zipt-11 (Zrt (ZRT), Irt-(IRT-) like Protein Transporter) in Caenorhabditis elegans

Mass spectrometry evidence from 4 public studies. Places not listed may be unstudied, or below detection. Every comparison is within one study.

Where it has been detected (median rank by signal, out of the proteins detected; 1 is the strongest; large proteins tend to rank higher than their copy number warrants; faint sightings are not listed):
• young adult: #2600 of 5400 (1 study)
• whole body: #3200 of 5000 (2 studies, 2800 to 3600)
• whole organism: #3600 of 5300 (1 study)